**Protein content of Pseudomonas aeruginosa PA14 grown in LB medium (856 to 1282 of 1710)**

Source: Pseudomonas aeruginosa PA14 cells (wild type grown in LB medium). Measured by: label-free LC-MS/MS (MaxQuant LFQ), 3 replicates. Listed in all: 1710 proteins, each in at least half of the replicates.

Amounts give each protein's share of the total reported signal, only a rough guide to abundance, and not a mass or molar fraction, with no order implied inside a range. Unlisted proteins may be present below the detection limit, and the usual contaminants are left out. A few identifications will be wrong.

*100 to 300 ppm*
Gene or accession,Protein name
dsdA,Probable D-serine dehydratase
hisF,Imidazole glycerol phosphate synthase subunit HisF
ispF,"2-C-methyl-D-erythritol 2,4-cyclodiphosphate synthase"
kdsB,3-deoxy-manno-octulosonate cytidylyltransferase
leuD,3-isopropylmalate dehydratase small subunit
msrA,Peptide methionine sulfoxide reductase MsrA
mtnC,Enolase-phosphatase E1
mtnD,Acireductone dioxygenase
nuoH,NADH-quinone oxidoreductase subunit H
orn,Oligoribonuclease
PA14_00820,Glycine zipper domain-containing protein
PA14_03830,
PA14_04090,
PA14_04380,Histidinol-phosphatase
PA14_09220,
PA14_12300,Magnesium and cobalt efflux protein CorC
PA14_12360,DUF1820 family protein
PA14_13090,Probable 3-ketoacyl-CoA thiolase
PA14_15580,site-specific DNA-methyltransferase (adenine-specific)
PA14_16050,
PA14_17030,
PA14_17570,Putative metallo-beta-lactamase superfamily protein
PA14_18610,
PA14_22890,
PA14_23440,
PA14_27560,Putative ATPase
PA14_27770,
PA14_38440,
PA14_42790,
PA14_45640,
PA14_45940,
PA14_49510,
PA14_51430,
PA14_51860,HIT domain-containing protein
PA14_52020,DUF2066 domain-containing protein
PA14_52160,
PA14_53070,
PA14_53300,Thioredoxin peroxidase
PA14_54150,
PA14_54410,
PA14_57425,
PA14_57880,Intermembrane phospholipid transport system ATP-binding protein MlaF
PA14_58300,Putative DNA-binding response regulator
PA14_60380,
PA14_63150,
PA14_65520,Molecular chaperone
PA14_66000,Putative oxidoreductase
PA14_66250,
PA14_66340,
PA14_66650,
PA14_66670,
PA14_67110,
PA14_67990,
PA14_68870,
PA14_69980,Putative transcriptional regulator
PA14_70240,
PA14_70430,
PA14_73350,
pcm,Protein-L-isoaspartate O-methyltransferase
plsB,Glycerol-3-phosphate acyltransferase
psd,Phosphatidylserine decarboxylase proenzyme
pyrD,Dihydroorotate dehydrogenase (quinone)
speD,S-adenosylmethionine decarboxylase proenzyme
thiI,tRNA sulfurtransferase
trmJ,tRNA (cytidine/uridine/adenosine-2'-O-)-methyltransferase TrmJ

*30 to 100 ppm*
Id,Name
apt,Adenine phosphoribosyltransferase
argA,Amino-acid acetyltransferase
astE,Succinylglutamate desuccinylase
ccmE,Cytochrome c-type biogenesis protein CcmE
cmoA,Carboxy-S-adenosyl-L-methionine synthase
cmoB,tRNA U34 carboxymethyltransferase
coaX,Type III pantothenate kinase
coq7,3-demethoxyubiquinol 3-hydroxylase
csy2,CRISPR-associated protein Csy2
cysG,Siroheme synthase
cysH,Adenosine 5'-phosphosulfate reductase
dapE,Succinyl-diaminopimelate desuccinylase
dppA3,Di/tripeptide-binding protein 3
dut,Deoxyuridine 5'-triphosphate nucleotidohydrolase
engB,Probable GTP-binding protein EngB
erpA,Iron-sulfur cluster insertion protein ErpA
glk,Glucokinase
hemA,Glutamyl-tRNA reductase
hemE,Uroporphyrinogen decarboxylase
hemF,Oxygen-dependent coproporphyrinogen-III oxidase
hisB,Imidazoleglycerol-phosphate dehydratase
htpX,Protease HtpX
lexA,LexA repressor
lpxB,Lipid-A-disaccharide synthase
metN2,Methionine import ATP-binding protein MetN 2
metXS,Homoserine O-succinyltransferase
minC,Probable septum site-determining protein MinC
mnmE,tRNA modification GTPase MnmE
moaC,Cyclic pyranopterin monophosphate synthase
mutL,DNA mismatch repair protein MutL
nadA,Quinolinate synthase
nadK,NAD kinase
nqrB,Na(+)-translocating NADH-quinone reductase subunit B
PA14_00060,Putative acyltransferase
PA14_00120,Putative 2-OH-lauroyltransferase
PA14_00180,
PA14_00250,
PA14_00450,
PA14_00670,DUF1993 domain-containing protein
PA14_00710,
PA14_01020,Type VI secretion system contractile sheath large subunit
PA14_01030,Type VI secretion system tube protein Hcp
PA14_01490,Putative hemolysin
PA14_01560,
PA14_01830,Adenine deaminase
PA14_02060,Putative outer membrane protein
PA14_03350,Uncharacterized protein
PA14_03360,DUF3944 domain-containing protein
PA14_03490,Putative decarboxylase
PA14_03650,
PA14_03860,Putative glutamine synthetase
PA14_03880,
PA14_04010,Transcriptional regulator
PA14_04040,DUF2059 domain-containing protein
PA14_04300,DUF1508 domain-containing protein
PA14_04810,Aldehyde dehydrogenase
PA14_04870,Putative peptidase
PA14_04910,
PA14_05180,
PA14_05190,
PA14_05310,
PA14_05820,Putative acyl-CoA transferase
PA14_05950,
PA14_06010,DUF2780 domain-containing protein
PA14_06150,PPM-type phosphatase domain-containing protein
PA14_06420,
PA14_06990,Putative exported protein
PA14_07550,GatB/YqeY domain-containing protein
PA14_07780,N-acetylmuramate/N-acetylglucosamine kinase
PA14_07790,Putative nucleotidyltransferase
PA14_07910,
PA14_07940,
PA14_08460,Putative 2-nitropropane dioxygenase
PA14_08640,SPOR domain-containing protein
PA14_09160,
PA14_09290,
PA14_09320,
PA14_09490,
PA14_09660,Putative AMP-binding enzyme
PA14_09700,
PA14_09820,Putative acetolactate synthase large subunit
PA14_10500,
PA14_10540,
PA14_10560,DUF934 domain-containing protein
PA14_11260,Putative NAD-dependent epimerase
PA14_11400,
PA14_11410,
PA14_11650,FecR protein domain-containing protein
PA14_11845,
PA14_11910,MaoC-like domain-containing protein
PA14_12110,UPF0250 protein PA14_12110
PA14_12160,Putative murein transglycosylase
PA14_12410,
PA14_12450,Possible acyl-CoA dehydrogenase
PA14_12490,
PA14_12550,Globin domain-containing protein
PA14_12740,DUF2076 domain-containing protein
PA14_12760,DEAD-box ATP-dependent RNA helicase RhpA
PA14_13110,Probable medium-chain acyl-CoA ligase
PA14_13950,Uncharacterized protein
PA14_14080,
PA14_14500,
PA14_14510,
PA14_14940,
PA14_15120,Putative membrane or periplasmic protein
PA14_16180,Flotillin family protein
PA14_16210,YaeQ family protein
PA14_16260,"Putative oxidoreductase, FAD/FMN-binding"
PA14_16330,WG repeat-containing protein
PA14_16370,Putative membrane protein
PA14_16660,
PA14_16710,
PA14_17120,
PA14_17580,Xylulose 5-phosphate/Fructose 6-phosphate phosphoketolase N-terminal domain-containing protein
PA14_17690,"Putative glutamate synthase, large subunit"
PA14_18180,Putative Antibiotic biosynthesis monooxygenase
PA14_18230,
PA14_18260,
PA14_18590,UPF0246 protein PA14_18590
PA14_18750,
PA14_18880,
PA14_19230,
PA14_19450,UPF0502 protein PA14_19450
PA14_19630,
PA14_20670,Putative glutamine synthetase
PA14_20720,
PA14_20760,
PA14_20770,STAS-domain containing protein PA14_20770
PA14_20850,
PA14_21890,
PA14_22000,
PA14_22450,
PA14_22470,"Putative transcriptional regulator, LysR family"
PA14_22710,
PA14_22780,
PA14_22870,Uncharacterized protein
PA14_23010,
PA14_23080,
PA14_23360,
PA14_23430,Putative heparinase
PA14_23510,
PA14_23880,
PA14_24020,
PA14_24665,THUMP domain-containing protein
PA14_24675,S-adenosylmethionine-dependent methyltransferase domain-containing protein
PA14_24690,
PA14_24880,Putative lipoprotein
PA14_25040,Universal stress protein
PA14_25180,
PA14_25430,
PA14_25580,
PA14_25710,
PA14_25730,
PA14_25770,
PA14_26550,Putative lipoprotein
PA14_26960,Putative acyl-CoA thioesterase
PA14_27000,Putative methyl-accepting chemotaxis protein
PA14_27730,
PA14_28050,Putative methyl-accepting chemotaxis protein
PA14_28490,Putative membrane protein
PA14_29640,
PA14_30320,
PA14_30400,
PA14_30990,Transmembrane anchor protein
PA14_32420,Putative Zn-dependent oxidoreductase
PA14_32530,Putative cytochrome c
PA14_33000,
PA14_33040,
PA14_33900,Putative aldehyde dehydrogenase
PA14_34250,Putative glycerophosphoryl diester phosphodiesterase
PA14_35440,
PA14_35460,Putative sodium/alanine symporter
PA14_35530,
PA14_35810,Phage Gp37/Gp68 family protein
PA14_35830,
PA14_37610,
PA14_37710,
PA14_38460,
PA14_38480,
PA14_38530,
PA14_39070,Peptidase inhibitor I78 family protein
PA14_39890,
PA14_40780,DUF934 domain-containing protein
PA14_40840,
PA14_40890,Putative short-chain dehydrogenase
PA14_41050,
PA14_41080,Hydroxyacylglutathione hydrolase
PA14_41430,
PA14_41680,Putative phosphoenolpyruvate synthase regulatory protein
PA14_41830,
PA14_41870,
PA14_41930,Putative acetyltransferase
PA14_42010,Putative glutamine amidotransferase
PA14_42460,
PA14_43130,Putative aminotransferase
PA14_43280,
PA14_43710,Putative methyl-accepting chemotaxis transducer
PA14_44311,Thioester reductase (TE) domain-containing protein
PA14_44350,
PA14_44370,
PA14_44470,
PA14_44490,
PA14_44770,
PA14_45280,
PA14_45840,YecA family protein
PA14_46070,
PA14_46490,
PA14_46890,Putative short-chain dehydrogenase
PA14_46950,
PA14_46960,
PA14_47210,
PA14_47360,Putative oligopeptidase
PA14_47460,
PA14_47490,Putative enzyme
PA14_47500,
PA14_47540,
PA14_47550,Glutathione peroxidase
PA14_48040,
PA14_48520,
PA14_49030,AAA domain-containing protein
PA14_49280,Probable transglycolase
PA14_49390,
PA14_49690,Probable oxidoreductase
PA14_49900,Probable outer membrane protein
PA14_50180,
PA14_50570,Tetratricopeptide repeat protein
PA14_50810,Probable outer membrane protein
PA14_51220,Probable glycosyl transferase
PA14_51530,
PA14_51730,
PA14_51880,
PA14_51910,Lipoprotein
PA14_51990,
PA14_52010,DnaA regulatory inactivator Hda
PA14_52050,
PA14_52150,
PA14_52180,
PA14_52370,Bacterial virulence domain-containing protein
PA14_52460,
PA14_52700,
PA14_52760,
PA14_53020,
PA14_53040,C-type lysozyme inhibitor domain-containing protein
PA14_53110,Probable oxidoreductase
PA14_53190,
PA14_53420,
PA14_53510,
PA14_53590,Uncharacterized protein
PA14_53820,N-acetylmuramoyl-L-alanine amidase
PA14_54420,
PA14_54480,Folate-binding protein
PA14_54660,3-hydroxyisobutyryl-CoA hydrolase
PA14_55980,
PA14_56080,
PA14_56160,
PA14_56220,Putative universal stress protein
PA14_56370,Putative amidase/protease
PA14_56700,Chromosome segregation ATPase
PA14_57040,Heme iron utilization protein
PA14_57060,Peptide chain release factor RF-3
PA14_57300,
PA14_57470,
PA14_57680,Putative hydrolase
PA14_57740,GTP cyclohydrolase 1 type 2 homolog
PA14_57760,
PA14_57770,
PA14_57870,Intermembrane phospholipid transport system permease protein MlaE
PA14_57970,Nucleotide-binding protein PA14_57970
PA14_58030,
PA14_58070,Putative tldD protein
PA14_58130,
PA14_58250,Putative membrane protein
PA14_59150,Single-stranded DNA-binding protein
PA14_59840,Uncharacterized protein
PA14_59845,DUF2845 domain-containing protein
PA14_59970,Uncharacterized protein
PA14_60700,
PA14_60850,
PA14_60860,
PA14_60920,Putative cobalamin synthesis protein/P47K family protein
PA14_60990,
PA14_61040,
PA14_61060,
PA14_61120,Putative xanthine dehydrogenase accessory factor X
PA14_61210,
PA14_61360,Putative acetyltransferase
PA14_61670,
PA14_62390,Putative metal-binding protein
PA14_62420,Putative zinc metallopeptidase
PA14_63080,
PA14_63170,
PA14_64000,Putative translation initiation factor SUI1
PA14_64480,
PA14_65010,Cytokinin riboside 5'-monophosphate phosphoribohydrolase
PA14_65110,
PA14_65190,
PA14_65370,
PA14_65480,
PA14_65540,
PA14_65570,Histidine kinase
PA14_65640,Phytase-like domain-containing protein
PA14_66090,Putative toluene tolerance protein
PA14_66110,Putative glycosyl transferase
PA14_66190,Serine/threonine protein kinase
PA14_66220,
PA14_66230,
PA14_66270,
PA14_66400,
PA14_66460,Putative universal stress protein
PA14_66640,
PA14_66660,
PA14_67040,Putative glutamine transport system permease protein GlnP
PA14_67680,
PA14_68070,"Putative ABC transporter, periplasmic amino acid-binding protein"
PA14_68250,Probable two-component response regulator
PA14_68260,Probable c4-dicarboxylate-binding protein
PA14_68860,
PA14_69050,EVE domain-containing protein
PA14_69130,
PA14_69700,DUF484 family protein
PA14_70050,DUF1318 domain-containing protein
PA14_70080,
PA14_70360,DUF4124 domain-containing protein
PA14_70470,
PA14_70550,Putative epimerase
PA14_70790,Putative two-component response regulator
PA14_70810,
PA14_71000,"Putative lycine betaine/L-proline ABC transporter, ATP-binding subunit"
PA14_71450,Lipoprotein
PA14_71740,
PA14_71840,Outer membrane assembly lipoprotein YfiO
PA14_71990,
PA14_72260,Putative acetyltransferase
PA14_72340,
PA14_72380,
PA14_72520,ribonucleoside-diphosphate reductase
PA14_72600,Putative lipoprotein
PA14_72660,Putative amidase
PA14_72690,Putative glutamine synthetase
PA14_72840,Putative short chain dehydrogenase
pdxJ,Pyridoxine 5'-phosphate synthase
pstS,Phosphate-binding protein PstS
pth,Peptidyl-tRNA hydrolase
queC,7-cyano-7-deazaguanine synthase
rlmH,Ribosomal RNA large subunit methyltransferase H
rnt,Ribonuclease T
rsmC,Ribosomal RNA small subunit methyltransferase C
ruvA,Holliday junction branch migration complex subunit RuvA
selA,L-seryl-tRNA(Sec) selenium transferase
selU,tRNA 2-selenouridine synthase
smpB,SsrA-binding protein
surE,5'-nucleotidase SurE
thiE,Thiamine-phosphate synthase
thrB,Homoserine kinase
tmk,Thymidylate kinase
trmB,tRNA (guanine-N(7)-)-methyltransferase
trmD,tRNA (guanine-N(1)-)-methyltransferase
trpA,Tryptophan synthase alpha chain
trpC,Indole-3-glycerol phosphate synthase
tsaD,tRNA N6-adenosine threonylcarbamoyltransferase
tyrS,Tyrosine--tRNA ligase
ubiB,Probable protein kinase UbiB